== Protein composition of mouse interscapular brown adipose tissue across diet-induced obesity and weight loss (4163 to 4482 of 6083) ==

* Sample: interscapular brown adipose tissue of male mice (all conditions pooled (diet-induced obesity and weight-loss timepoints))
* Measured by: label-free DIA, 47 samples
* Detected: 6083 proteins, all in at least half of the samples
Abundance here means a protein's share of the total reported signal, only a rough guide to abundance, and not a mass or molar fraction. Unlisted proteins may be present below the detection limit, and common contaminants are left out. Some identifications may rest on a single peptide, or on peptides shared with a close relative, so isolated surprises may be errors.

* Srrm1 (Serine/arginine repetitive matrix protein 1) [Q52KI8] | 7.4 ppm
* Thoc2 (THO complex subunit 2) [B1AZI6] | 7.4 ppm
* Man2b1 (Lysosomal alpha-mannosidase) [O09159] | 7.4 ppm
* Nop2 (28S rRNA (cytosine-C(5))-methyltransferase) [Q922K7] | 7.4 ppm
* Ppp1r12b (Protein phosphatase 1 regulatory subunit 12B) [Q8BG95] | 7.4 ppm
* Mark3 (MAP/microtubule affinity-regulating kinase 3) [Q03141] | 7.4 ppm
* Tmem53 (Transmembrane protein 53) [Q9D0Z3] | 7.4 ppm
* Prkcb (Protein kinase C beta type) [P68404] | 7.4 ppm
* Wbp11 (WW domain-binding protein 11) [Q923D5] | 7.3 ppm
* Abcc1 (Multidrug resistance-associated protein 1) [O35379] | 7.3 ppm
* P01634 (Ig kappa chain V-V region MOPC 21) | 7.3 ppm, seen in 38 of 47
* Rnf213 (E3 ubiquitin-protein ligase RNF213) [E9Q555] | 7.3 ppm
* Rasl12 (Ras-like protein family member 12) [Q08AT1] | 7.3 ppm
* Arhgef2 (Rho guanine nucleotide exchange factor 2) [Q60875] | 7.3 ppm
* Rab4a (Ras-related protein Rab-4A) [P56371] | 7.3 ppm, seen in 46 of 47
* Hsd17b7 (3-keto-steroid reductase/17-beta-hydroxysteroid dehydrogenase 7) [O88736] | 7.3 ppm
* Ccdc91 (Coiled-coil domain-containing protein 91) [Q9D8L5] | 7.3 ppm
* Limch1 (LIM and calponin homology domains-containing protein 1) [Q3UH68] | 7.3 ppm
* Gtf2a2 (Transcription initiation factor IIA subunit 2) [Q80ZM7] | 7.3 ppm
* Trp53i11 (Tumor protein p53-inducible protein 11) [Q4QQM4] | 7.3 ppm, seen in 45 of 47
* Ikbkg (NF-kappa-B essential modulator) [O88522] | 7.3 ppm
* Itfg1 (T-cell immunomodulatory protein) [Q99KW9] | 7.3 ppm
* Polr2h (DNA-directed RNA polymerases I, II, and III subunit RPABC3) [Q923G2] | 7.3 ppm
* Malsu1 (Mitochondrial assembly of ribosomal large subunit protein 1) [Q9CWV0] | 7.3 ppm
* Snap47 (Synaptosomal-associated protein 47) [Q8R570] | 7.3 ppm
* Tiam2 (Rho guanine nucleotide exchange factor TIAM2) [Q6ZPF3] | 7.3 ppm, seen in 43 of 47
* Jam3 (Junctional adhesion molecule C) [Q9D8B7] | 7.3 ppm
* Rbmxl1 (RNA binding motif protein, X-linked-like-1) [Q91VM5] | 7.3 ppm
* Vps53 (Vacuolar protein sorting-associated protein 53 homolog) [Q8CCB4] | 7.3 ppm
* Atg16l1 (Autophagy-related protein 16-1) [Q8C0J2] | 7.3 ppm
* Atp9b (Probable phospholipid-transporting ATPase IIB) [P98195] | 7.3 ppm
* Gprc5b (G-protein coupled receptor family C group 5 member B) [Q923Z0] | 7.3 ppm
* Arhgef6 (Rho guanine nucleotide exchange factor 6) [Q8K4I3] | 7.3 ppm
* Ogfod1 (Prolyl 3-hydroxylase OGFOD1) [Q3U0K8] | 7.2 ppm
* Rps6ka2 (Ribosomal protein S6 kinase alpha-2) [Q9WUT3] | 7.2 ppm
* Dnajc24 (DnaJ homolog subfamily C member 24) [Q91ZF0] | 7.2 ppm
* Wdr43 (WD repeat-containing protein 43) [Q6ZQL4] | 7.2 ppm
* Exosc2 (Exosome complex component RRP4) [Q8VBV3] | 7.2 ppm
* Ankrd17 (Ankyrin repeat domain-containing protein 17) [Q99NH0] | 7.2 ppm
* Dynlt1 (Dynein light chain Tctex-type 1) [P51807] | 7.2 ppm, seen in 46 of 47
* Clec10a (C-type lectin domain family 10 member A) [P49300] | 7.2 ppm
* Washc5 (WASH complex subunit 5) [Q8C2E7] | 7.2 ppm
* Rasgrf1 (Ras-specific guanine nucleotide-releasing factor 1) [P27671] | 7.2 ppm, seen in 45 of 47
* Saraf (Store-operated calcium entry-associated regulatory factor) [Q8R3Q0] | 7.2 ppm
* Rpl22l1 (Ribosomal protein eL22-like 1) [Q9D7S7] | 7.2 ppm
* Plxna1 (Plexin-A1) [P70206] | 7.2 ppm
* Cdc123 (Translation initiation factor eIF2 assembly protein) [Q8CII2] | 7.2 ppm
* Acbd6 (Acyl-CoA-binding domain-containing protein 6) [Q9D061] | 7.2 ppm
* Ccz1 (Vacuolar fusion protein CCZ1 homolog) [Q8C1Y8] | 7.2 ppm
* Rp2 (Protein XRP2) [Q9EPK2] | 7.2 ppm
* Prpf38a (Pre-mRNA-splicing factor 38A) [Q4FK66] | 7.2 ppm
* Nf2 (Merlin) [P46662] | 7.2 ppm
* Borcs5 (BLOC-1-related complex subunit 5) [Q9D920] | 7.2 ppm, seen in 45 of 47
* Cdo1 (Cysteine dioxygenase type 1) [P60334] | 7.2 ppm, seen in 46 of 47
* TCAIM (T-cell activation inhibitor, mitochondrial) [Q66JZ4] | 7.2 ppm
* Fam91a1 (Protein FAM91A1) [Q3UVG3] | 7.2 ppm
* Cggbp1 (CGG triplet repeat-binding protein 1) [Q8BHG9] | 7.2 ppm, seen in 46 of 47
* Col28a1 (Collagen alpha-1(XXVIII) chain) [Q2UY11] | 7.2 ppm, seen in 46 of 47
* Ada (Adenosine deaminase) [P03958] | 7.2 ppm
* Hykk (Hydroxylysine kinase) [Q5U5V2] | 7.1 ppm
* Arap3 (Arf-GAP with Rho-GAP domain, ANK repeat and PH domain-containing protein 3) [Q8R5G7] | 7.1 ppm
* Serpina10 (Protein Z-dependent protease inhibitor) [Q8R121] | 7.1 ppm
* Hbs1l (HBS1-like protein) [Q69ZS7] | 7.1 ppm
* Mknk1 (MAP kinase-interacting serine/threonine-protein kinase 1) [O08605] | 7.1 ppm, seen in 45 of 47
* Psen1 (Presenilin-1) [P49769] | 7.1 ppm
* Rnf181 (E3 ubiquitin-protein ligase RNF181) [Q9CY62] | 7.1 ppm
* Nrm (Nurim) [Q8VC65] | 7.1 ppm
* Polr1c (DNA-directed RNA polymerases I and III subunit RPAC1) [P52432] | 7.1 ppm
* Tbc1d23 (TBC1 domain family member 23) [Q8K0F1] | 7.1 ppm
* Tmem230 (Transmembrane protein 230) [Q8CIB6] | 7.1 ppm
* Map1s (Microtubule-associated protein 1S) [Q8C052] | 7.1 ppm
* Vps33b (Vacuolar protein sorting-associated protein 33B) [P59016] | 7.1 ppm
* Trim56 (E3 ubiquitin-protein ligase TRIM56) [Q80VI1] | 7.1 ppm
* Pik3ca (Phosphatidylinositol 4,5-bisphosphate 3-kinase catalytic subunit alpha isoform) [P42337] | 7.1 ppm
* Thoc6 (THO complex subunit 6 homolog) [Q5U4D9] | 7.1 ppm
* Dhfr (Dihydrofolate reductase) [P00375] | 7.1 ppm, seen in 40 of 47
* Map2k3 (Dual specificity mitogen-activated protein kinase kinase 3) [O09110] | 7.1 ppm
* Mtmr6 (Phosphatidylinositol-3,5-bisphosphate 3-phosphatase MTMR6) [Q8VE11] | 7.1 ppm
* P18524 (Ig heavy chain V region RF) | 7.1 ppm, seen in 35 of 47
* Luc7l (Putative RNA-binding protein Luc7-like 1) [Q9CYI4] | 7.1 ppm
* Procr (Endothelial protein C receptor) [Q64695] | 7.1 ppm
* Mrpl30 (Large ribosomal subunit protein uL30m) [Q9D7N6] | 7.1 ppm
* Phldb1 (Pleckstrin homology-like domain family B member 1) [Q6PDH0] | 7.1 ppm
* Dnaaf10 (Dynein axonemal assembly factor 10) [Q8BGF3] | 7.1 ppm
* Commd5 (COMM domain-containing protein 5) [Q8R395] | 7 ppm
* Nrbp2 (Nuclear receptor-binding protein 2) [Q91V36] | 7 ppm
* Cyp4v2 (Cytochrome P450 4V2) [Q9DBW0] | 7 ppm
* Baz2a (Bromodomain adjacent to zinc finger domain protein 2A) [Q91YE5] | 7 ppm
* Cd209d (CD209 antigen-like protein D) [Q91ZW8] | 7 ppm, seen in 39 of 47
* Mbl2 (Mannose-binding protein C) [P41317] | 7 ppm, seen in 45 of 47
* Cdc34 (Ubiquitin-conjugating enzyme E2 R1) [Q8CFI2] | 7 ppm, seen in 31 of 47
* Rcsd1 (CapZ-interacting protein) [Q3UZA1] | 7 ppm
* Stx2 (Syntaxin-2) [Q00262] | 7 ppm
* Me2 (NAD-dependent malic enzyme, mitochondrial) [Q99KE1] | 7 ppm
* Spryd7 (SPRY domain-containing protein 7) [Q3TFQ1] | 7 ppm
* Dip2b (Disco-interacting protein 2 homolog B) [Q3UH60] | 7 ppm
* Ddx42 (ATP-dependent RNA helicase DDX42) [Q810A7] | 7 ppm
* Ifi204 (Interferon-activable protein 204) [P0DOV2] | 7 ppm
* Abca8b (ABC-type organic anion transporter ABCA8B) [Q8K440] | 7 ppm
* Vps41 (Vacuolar protein sorting-associated protein 41 homolog) [Q5KU39] | 7 ppm
* Pgs1 (CDP-diacylglycerol--glycerol-3-phosphate 3-phosphatidyltransferase, mitochondrial) [Q8BHF7] | 7 ppm
* Gtpbp3 (5-taurinomethyluridine-[tRNA] synthase subunit GTPB3, mitochondrial) [Q923K4] | 7 ppm
* Arhgef18 (Rho guanine nucleotide exchange factor 18) [Q6P9R4] | 7 ppm
* Cops7b (COP9 signalosome complex subunit 7b) [Q8BV13] | 7 ppm
* Parp4 (Protein mono-ADP-ribosyltransferase PARP4) [E9PYK3] | 7 ppm
* Hfe (Hereditary hemochromatosis protein homolog) [P70387] | 7 ppm
* Ptpn9 (Tyrosine-protein phosphatase non-receptor type 9) [O35239] | 7 ppm
* Stag1 (Cohesin subunit SA-1) [Q9D3E6] | 6.9 ppm
* Lysmd3 (LysM and putative peptidoglycan-binding domain-containing protein 3) [Q99LE3] | 6.9 ppm, seen in 43 of 47
* Xrcc6 (X-ray repair cross-complementing protein 6) [P23475] | 6.9 ppm
* Wdr6 (tRNA (34-2'-O)-methyltransferase regulator WDR6) [Q99ME2] | 6.9 ppm
* Alg10b (Dol-P-Glc:Glc(2)Man(9)GlcNAc(2)-PP-Dol alpha-1,2-glucosyltransferase) [Q3UGP8] | 6.9 ppm
* Keap1 (Kelch-like ECH-associated protein 1) [Q9Z2X8] | 6.9 ppm
* Smarcd2 (SWI/SNF-related matrix-associated actin-dependent regulator of chromatin subfamily D member 2) [Q99JR8] | 6.9 ppm
* Otud6b (Deubiquitinase OTUD6B) [Q8K2H2] | 6.9 ppm
* Smim15 (Small integral membrane protein 15) [Q3UTD9] | 6.9 ppm, seen in 41 of 47
* Akap7 (A-kinase anchor protein 7 isoform gamma) [Q7TN79] | 6.9 ppm, seen in 46 of 47
* Dnajc5 (DnaJ homolog subfamily C member 5) [P60904] | 6.9 ppm
* Dhcr24 (Delta(24)-sterol reductase) [Q8VCH6] | 6.9 ppm, seen in 46 of 47
* Parp12 (Protein mono-ADP-ribosyltransferase PARP12) [Q8BZ20] | 6.9 ppm
* Mocos (Molybdenum cofactor sulfurase) [Q14CH1] | 6.9 ppm
* Golph3 (Golgi phosphoprotein 3) [Q9CRA5] | 6.9 ppm
* Chmp1b1/Chmp1b2 (Charged multivesicular body protein 1B1) [Q99LU0] | 6.9 ppm
* Nagpa (N-acetylglucosamine-1-phosphodiester alpha-N-acetylglucosaminidase) [Q8BJ48] | 6.9 ppm
* Amdhd2 (N-acetylglucosamine-6-phosphate deacetylase) [Q8JZV7] | 6.9 ppm
* Ggcx (Vitamin K-dependent gamma-carboxylase) [Q9QYC7] | 6.9 ppm, seen in 41 of 47
* Gne (Bifunctional UDP-N-acetylglucosamine 2-epimerase/N-acetylmannosamine kinase) [Q91WG8] | 6.9 ppm
* Tbc1d15 (TBC1 domain family member 15) [Q9CXF4] | 6.9 ppm
* Pitpnm1 (Membrane-associated phosphatidylinositol transfer protein 1) [O35954] | 6.8 ppm
* C8g (Complement component C8 gamma chain) [Q8VCG4] | 6.8 ppm
* Sec62 (Translocation protein SEC62) [Q8BU14] | 6.8 ppm
* Ogfod3 (2-oxoglutarate and iron-dependent oxygenase domain-containing protein 3) [Q9D136] | 6.8 ppm
* Mcf2l (Guanine nucleotide exchange factor DBS) [Q64096] | 6.8 ppm
* Hlcs (Biotin--protein ligase) [Q920N2] | 6.8 ppm, seen in 46 of 47
* Dnaaf9 (Dynein axonemal assembly factor 9) [Q7TT23] | 6.8 ppm
* Bicd2 (Protein bicaudal D homolog 2) [Q921C5] | 6.8 ppm
* Uprt (Uracil phosphoribosyltransferase homolog) [B1AVZ0] | 6.8 ppm
* Cpox (Oxygen-dependent coproporphyrinogen-III oxidase, mitochondrial) [P36552] | 6.8 ppm
* Gosr2 (Golgi SNAP receptor complex member 2) [O35166] | 6.8 ppm
* Prkd2 (Serine/threonine-protein kinase D2) [Q8BZ03] | 6.8 ppm, seen in 46 of 47
* Nup214 (Nuclear pore complex protein Nup214) [Q80U93] | 6.8 ppm
* Ublcp1 (Ubiquitin-like domain-containing CTD phosphatase 1) [Q8BGR9] | 6.8 ppm
* Cdc5l (Cell division cycle 5-like protein) [Q6A068] | 6.8 ppm
* Otop1 (Proton channel OTOP1) [Q80VM9] | 6.8 ppm
* Nosip (Nitric oxide synthase-interacting protein) [Q9D6T0] | 6.8 ppm
* Cap2 (Adenylyl cyclase-associated protein 2) [Q9CYT6] | 6.8 ppm, seen in 46 of 47
* Gga2 (ADP-ribosylation factor-binding protein GGA2) [Q6P5E6] | 6.8 ppm
* Slc44a3 (Choline transporter-like protein 3) [Q921V7] | 6.8 ppm
* Stxbp5 (Syntaxin-binding protein 5) [Q8K400] | 6.8 ppm
* Fut8 (Alpha-(1,6)-fucosyltransferase) [Q9WTS2] | 6.8 ppm
* Zfr (Zinc finger RNA-binding protein) [O88532] | 6.8 ppm
* Ube2z (Ubiquitin-conjugating enzyme E2 Z) [Q3UE37] | 6.8 ppm
* Scamp2 (Secretory carrier-associated membrane protein 2) [Q9ERN0] | 6.7 ppm
* Dmxl1 (DmX-like protein 1) [Q6PNC0] | 6.7 ppm
* Arl15 (ADP-ribosylation factor-like protein 15) [Q8BGR6] | 6.7 ppm
* Col6a6 (Collagen alpha-6(VI) chain) [Q8C6K9] | 6.7 ppm
* Kif2a (Kinesin-like protein KIF2A) [P28740] | 6.7 ppm
* Ric8a (Chaperone Ric-8A) [Q3TIR3] | 6.7 ppm
* Clasp1 (CLIP-associating protein 1) [Q80TV8] | 6.7 ppm
* Abca9 (ATP-binding cassette sub-family A member 9) [Q8K449] | 6.7 ppm
* Usp19 (Ubiquitin carboxyl-terminal hydrolase 19) [Q3UJD6] | 6.7 ppm
* Afap1 (Actin filament-associated protein 1) [Q80YS6] | 6.7 ppm
* Anapc1 (Anaphase-promoting complex subunit 1) [P53995] | 6.7 ppm
* Casp7 (Caspase-7) [P97864] | 6.7 ppm
* Chd6 (Chromodomain-helicase-DNA-binding protein 6) [A3KFM7] | 6.7 ppm, seen in 40 of 47
* Sbk2 (Serine/threonine-protein kinase SBK2) [P0C5K1] | 6.7 ppm, seen in 46 of 47
* Pip4k2b (Phosphatidylinositol 5-phosphate 4-kinase type-2 beta) [Q80XI4] | 6.7 ppm
* Epx (Eosinophil peroxidase) [P49290] | 6.7 ppm
* Nfic (Nuclear factor 1 C-type) [P70255] | 6.7 ppm
* Dpagt1 (UDP-N-acetylglucosamine--dolichyl-phosphate N-acetylglucosaminephosphotransferase) [P42867] | 6.7 ppm
* Stk39 (STE20/SPS1-related proline-alanine-rich protein kinase) [Q9Z1W9] | 6.7 ppm
* Exoc6 (Exocyst complex component 6) [Q8R313] | 6.7 ppm
* Sp100 (Nuclear autoantigen Sp-100) [O35892] | 6.7 ppm
* Plrg1 (Pleiotropic regulator 1) [Q922V4] | 6.7 ppm
* Gtf2f1 (General transcription factor IIF subunit 1) [Q3THK3] | 6.7 ppm
* Sphk2 (Sphingosine kinase 2) [Q9JIA7] | 6.7 ppm
* Yipf6 (Protein YIPF6) [Q8BR70] | 6.7 ppm
* Armc6 (Armadillo repeat-containing protein 6) [Q8BNU0] | 6.7 ppm
* Mtmr2 (Phosphatidylinositol-3,5-bisphosphate 3-phosphatase MTMR2) [Q9Z2D1] | 6.7 ppm
* Ldlr (Low-density lipoprotein receptor) [P35951] | 6.6 ppm
* Lrrc8a (Volume-regulated anion channel subunit LRRC8A) [Q80WG5] | 6.6 ppm
* Fabp2 (Fatty acid-binding protein, intestinal) [P55050] | 6.6 ppm
* Fam3c (Protein FAM3C) [Q91VU0] | 6.6 ppm, seen in 44 of 47
* Mcpt3 (Mast cell protease 3) [P21843] | 6.6 ppm, seen in 41 of 47
* Edem3 (ER degradation-enhancing alpha-mannosidase-like protein 3) [Q2HXL6] | 6.6 ppm
* Atg4a (Cysteine protease ATG4A) [Q8C9S8] | 6.6 ppm
* Caskin2 (Caskin-2) [Q8VHK1] | 6.6 ppm
* Chst12 (Carbohydrate sulfotransferase 12) [Q99LL3] | 6.6 ppm, seen in 42 of 47
* Tor1a (Torsin-1A) [Q9ER39] | 6.6 ppm
* Mtmr4 (Phosphatidylinositol-3,5-bisphosphate 3-phosphatase MTMR4) [Q91XS1] | 6.6 ppm, seen in 42 of 47
* Shc1 (SHC-transforming protein 1) [P98083] | 6.6 ppm
* Msh6 (DNA mismatch repair protein Msh6) [P54276] | 6.6 ppm
* Appl2 (DCC-interacting protein 13-beta) [Q8K3G9] | 6.6 ppm
* Csf1r (Macrophage colony-stimulating factor 1 receptor) [P09581] | 6.6 ppm, seen in 45 of 47
* Trim25 (E3 ubiquitin/ISG15 ligase TRIM25) [Q61510] | 6.6 ppm
* Bcas2 (Pre-mRNA-splicing factor SPF27) [Q9D287] | 6.6 ppm
* Pde4d (3',5'-cyclic-AMP phosphodiesterase 4D) [Q01063] | 6.6 ppm
* Dnlz (DNL-type zinc finger protein) [Q9D113] | 6.6 ppm, seen in 46 of 47
* Hpcal4 (Hippocalcin-like protein 4) [Q8BGZ1] | 6.6 ppm
* Pdss2 (All trans-polyprenyl-diphosphate synthase PDSS2) [Q33DR3] | 6.6 ppm
* Pitpnm2 (Membrane-associated phosphatidylinositol transfer protein 2) [Q6ZPQ6] | 6.6 ppm
* Dpysl5 (Dihydropyrimidinase-related protein 5) [Q9EQF6] | 6.6 ppm
* Sat2 (Thialysine N-epsilon-acetyltransferase) [Q6P8J2] | 6.6 ppm, seen in 45 of 47
* Pum1 (Pumilio homolog 1) [Q80U78] | 6.6 ppm
* Lmod1 (Leiomodin-1) [Q8BVA4] | 6.5 ppm
* Elp4 (Elongator complex protein 4) [Q9ER73] | 6.5 ppm
* Fmnl1 (Formin-like protein 1) [Q9JL26] | 6.5 ppm
* Ntmt1 (N-terminal Xaa-Pro-Lys N-methyltransferase 1) [Q8R2U4] | 6.5 ppm
* Qsox2 (Sulfhydryl oxidase 2) [Q3TMX7] | 6.5 ppm
* Stam2 (Signal transducing adapter molecule 2) [O88811] | 6.5 ppm
* Ube2g1 (Ubiquitin-conjugating enzyme E2 G1) [P62254] | 6.5 ppm
* Jph2 (Junctophilin-2) [Q9ET78] | 6.5 ppm
* Cnot3 (CCR4-NOT transcription complex subunit 3) [Q8K0V4] | 6.5 ppm
* Slc35b1 (Solute carrier family 35 member B1) [P97858] | 6.5 ppm
* Chmp2b (Charged multivesicular body protein 2b) [Q8BJF9] | 6.5 ppm, seen in 46 of 47
* Tor3a (Torsin-3A) [Q9ER38] | 6.5 ppm, seen in 43 of 47
* Cox10 (Protoheme IX farnesyltransferase, mitochondrial) [Q8CFY5] | 6.5 ppm
* Pde4a (3',5'-cyclic-AMP phosphodiesterase 4A) [O89084] | 6.5 ppm, seen in 46 of 47
* Alg9 (Alpha-1,2-mannosyltransferase ALG9) [Q8VDI9] | 6.5 ppm
* Q9CRC3 (UPF0235 protein C15orf40 homolog) | 6.5 ppm, seen in 46 of 47
* Zdhhc17 (Palmitoyltransferase ZDHHC17) [Q80TN5] | 6.5 ppm, seen in 46 of 47
* Nolc1 (Nucleolar and coiled-body phosphoprotein 1) [E9Q5C9] | 6.5 ppm
* Sowahc (Ankyrin repeat domain-containing protein SOWAHC) [Q8C0J6] | 6.5 ppm
* Slc6a6 (Sodium- and chloride-dependent taurine transporter) [O35316] | 6.5 ppm
* Teddm1a (Transmembrane epididymal protein 1A) [Q810U2] | 6.5 ppm, seen in 45 of 47
* Slc39a7 (Zinc transporter SLC39A7) [Q31125] | 6.5 ppm
* Dis3 (Exosome complex exonuclease RRP44) [Q9CSH3] | 6.5 ppm
* Pik3r4 (Phosphoinositide 3-kinase regulatory subunit 4) [Q8VD65] | 6.5 ppm
* Dnajc8 (DnaJ homolog subfamily C member 8) [Q6NZB0] | 6.5 ppm
* Ube2f (NEDD8-conjugating enzyme UBE2F) [Q9CY34] | 6.4 ppm, seen in 46 of 47
* Mtrf1l (Peptide chain release factor 1-like, mitochondrial) [Q8BJU9] | 6.4 ppm
* Taok1 (Serine/threonine-protein kinase TAO1) [Q5F2E8] | 6.4 ppm
* Tbc1d22a (TBC1 domain family member 22A) [Q8R5A6] | 6.4 ppm
* Masp2 (Mannan-binding lectin serine protease 2) [Q91WP0] | 6.4 ppm, seen in 34 of 47
* Mtmr1 (Phosphatidylinositol-3-phosphate phosphatase MTMR1) [Q9Z2C4] | 6.4 ppm
* Supt5h (Transcription elongation factor SPT5) [O55201] | 6.4 ppm
* Atp2a3 (Sarcoplasmic/endoplasmic reticulum calcium ATPase 3) [Q64518] | 6.4 ppm
* Msrb3 (Methionine-R-sulfoxide reductase B3, mitochondrial) [Q8BU85] | 6.4 ppm
* Git2 (ARF GTPase-activating protein GIT2) [Q9JLQ2] | 6.4 ppm
* Paxx (Protein PAXX) [Q8K0Y7] | 6.4 ppm
* Nmd3 (60S ribosomal export protein NMD3) [Q99L48] | 6.4 ppm, seen in 43 of 47
* Col3a1 (Collagen alpha-1(III) chain) [P08121] | 6.4 ppm
* Exosc8 (Exosome complex component RRP43) [Q9D753] | 6.4 ppm, seen in 46 of 47
* Pus10 (tRNA pseudouridine synthase Pus10) [Q9D3U0] | 6.4 ppm
* Habp4 (Intracellular hyaluronan-binding protein 4) [Q9JKS5] | 6.4 ppm
* Efl1 (Elongation factor-like GTPase 1) [Q8C0D5] | 6.4 ppm
* Eml4 (Echinoderm microtubule-associated protein-like 4) [Q3UMY5] | 6.4 ppm
* Il1rap (Interleukin-1 receptor accessory protein) [Q61730] | 6.4 ppm
* Cmas (N-acylneuraminate cytidylyltransferase) [Q99KK2] | 6.3 ppm
* Mtmr14 (Phosphatidylinositol-3,5-bisphosphate 3-phosphatase MTMR14) [Q8VEL2] | 6.3 ppm
* Zfand1 (AN1-type zinc finger protein 1) [Q8BFR6] | 6.3 ppm
* Nup133 (Nuclear pore complex protein Nup133) [Q8R0G9] | 6.3 ppm
* Lrrc40 (Leucine-rich repeat-containing protein 40) [Q9CRC8] | 6.3 ppm
* Mta3 (Metastasis-associated protein MTA3) [Q924K8] | 6.3 ppm
* Fcho2 (F-BAR domain only protein 2) [Q3UQN2] | 6.3 ppm
* Bnip3l (BCL2/adenovirus E1B 19 kDa protein-interacting protein 3-like) [Q9Z2F7] | 6.3 ppm
* Apom (Apolipoprotein M) [Q9Z1R3] | 6.3 ppm, seen in 27 of 47
* Rbp1 (Retinol-binding protein 1) [Q00915] | 6.3 ppm
* Oga (Protein O-GlcNAcase) [Q9EQQ9] | 6.3 ppm
* Pds5a (Sister chromatid cohesion protein PDS5 homolog A) [Q6A026] | 6.3 ppm
* Anapc5 (Anaphase-promoting complex subunit 5) [Q8BTZ4] | 6.3 ppm
* Heatr5b (HEAT repeat-containing protein 5B) [Q8C547] | 6.3 ppm
* Igfbp7 (Insulin-like growth factor-binding protein 7) [Q61581] | 6.3 ppm
* Pxmp2 (Peroxisomal membrane protein 2) [P42925] | 6.3 ppm
* Sdf2 (Stromal cell-derived factor 2) [Q9DCT5] | 6.3 ppm
* Degs1 (Sphingolipid delta(4)-desaturase DES1) [O09005] | 6.3 ppm, seen in 46 of 47
* Thbd (Thrombomodulin) [P15306] | 6.3 ppm
* Cpeb2 (Cytoplasmic polyadenylation element-binding protein 2) [Q812E0] | 6.3 ppm
* Eml1 (Echinoderm microtubule-associated protein-like 1) [Q05BC3] | 6.3 ppm
* Nup43 (Nucleoporin Nup43) [P59235] | 6.3 ppm
* Cgnl1 (Cingulin-like protein 1) [Q6AW69] | 6.3 ppm
* Gla (Alpha-galactosidase A) [P51569] | 6.3 ppm, seen in 46 of 47
* Gpkow (G-patch domain and KOW motifs-containing protein) [Q56A08] | 6.3 ppm, seen in 43 of 47
* Fbxo21 (F-box only protein 21) [Q8VDH1] | 6.3 ppm
* Chid1 (Chitinase domain-containing protein 1) [Q922Q9] | 6.3 ppm
* Ushbp1 (Harmonin-binding protein USHBP1) [Q8R370] | 6.2 ppm
* Loxl1 (Lysyl oxidase homolog 1) [P97873] | 6.2 ppm
* Ak4 (Adenylate kinase 4, mitochondrial) [Q9WUR9] | 6.2 ppm
* Papss1 (Bifunctional 3'-phosphoadenosine 5'-phosphosulfate synthase 1) [Q60967] | 6.2 ppm
* Cpsf2 (Cleavage and polyadenylation specificity factor subunit 2) [O35218] | 6.2 ppm, seen in 46 of 47
* Tap1 (Antigen peptide transporter 1) [P21958] | 6.2 ppm
* Rprd2 (Regulation of nuclear pre-mRNA domain-containing protein 2) [Q6NXI6] | 6.2 ppm
* D17h6s53e (Uncharacterized protein C6orf47 homolog) [Q9Z1R4] | 6.2 ppm
* Fas (Tumor necrosis factor receptor superfamily member 6) [P25446] | 6.2 ppm
* Enpp3 (Ectonucleotide pyrophosphatase/phosphodiesterase family member 3) [Q6DYE8] | 6.2 ppm, seen in 42 of 47
* Prkci (Protein kinase C iota type) [Q62074] | 6.2 ppm
* Herc4 (Probable E3 ubiquitin-protein ligase HERC4) [Q6PAV2] | 6.2 ppm
* Smpx (Small muscular protein) [Q9DC77] | 6.2 ppm
* Nup188 (Nucleoporin NUP188) [Q6ZQH8] | 6.2 ppm
* Fcgr2 (Low affinity immunoglobulin gamma Fc region receptor II) [P08101] | 6.2 ppm, seen in 46 of 47
* Cntfr (Ciliary neurotrophic factor receptor subunit alpha) [O88507] | 6.2 ppm, seen in 46 of 47
* Ptprc (Receptor-type tyrosine-protein phosphatase C) [P06800] | 6.2 ppm
* Ppp1r13b (Apoptosis-stimulating of p53 protein 1) [Q62415] | 6.2 ppm, seen in 36 of 47
* Akr1c13 (Aldo-keto reductase family 1 member C13) [Q8VC28] | 6.2 ppm
* Grwd1 (Glutamate-rich WD repeat-containing protein 1) [Q810D6] | 6.2 ppm
* Ldlrap1 (Low density lipoprotein receptor adapter protein 1) [Q8C142] | 6.2 ppm
* Ift25 (Intraflagellar transport protein 25 homolog) [Q9D6H2] | 6.2 ppm, seen in 37 of 47
* Cradd (Death domain-containing protein CRADD) [O88843] | 6.2 ppm
* Pgm2l1 (Glucose 1,6-bisphosphate synthase) [Q8CAA7] | 6.2 ppm
* Bcl2l1 (Bcl-2-like protein 1) [Q64373] | 6.2 ppm
* Gpcpd1 (Glycerophosphocholine phosphodiesterase GPCPD1) [Q8C0L9] | 6.2 ppm
* Secisbp2l (Selenocysteine insertion sequence-binding protein 2-like) [Q6A098] | 6.2 ppm
* Yipf5 (Protein YIPF5) [Q9EQQ2] | 6.2 ppm, seen in 28 of 47
* Ankrd28 (Serine/threonine-protein phosphatase 6 regulatory ankyrin repeat subunit A) [Q505D1] | 6.1 ppm
* Trappc10 (Trafficking protein particle complex subunit 10) [Q3TLI0] | 6.1 ppm
* Timm21 (Mitochondrial import inner membrane translocase subunit Tim21) [Q8CCM6] | 6.1 ppm
* Erbin (Erbin) [Q80TH2] | 6.1 ppm
* Wdr33 (pre-mRNA 3' end processing protein WDR33) [Q8K4P0] | 6.1 ppm
* Brix1 (Ribosome biogenesis protein BRX1 homolog) [Q9DCA5] | 6.1 ppm
* Pyurf (Protein preY, mitochondrial) [Q9D1C3] | 6.1 ppm, seen in 44 of 47
* Csnk1g2 (Casein kinase I isoform gamma-2) [Q8BVP5] | 6.1 ppm
* Parn (Poly(A)-specific ribonuclease PARN) [Q8VDG3] | 6.1 ppm
* Pex6 (Peroxisomal ATPase PEX6) [Q99LC9] | 6.1 ppm
* Homer3 (Homer protein homolog 3) [Q99JP6] | 6.1 ppm
* Slc35b4 (Nucleotide sugar transporter SLC35B4) [Q8CIA5] | 6.1 ppm, seen in 45 of 47
* Ppp1r12c (Protein phosphatase 1 regulatory subunit 12C) [Q3UMT1] | 6.1 ppm
* Cpb2 (Carboxypeptidase B2) [Q9JHH6] | 6.1 ppm
* Tmod2 (Tropomodulin-2) [Q9JKK7] | 6.1 ppm
* Mospd2 (Motile sperm domain-containing protein 2) [Q9CWP6] | 6.1 ppm
* Synpo (Synaptopodin) [Q8CC35] | 6.1 ppm, seen in 45 of 47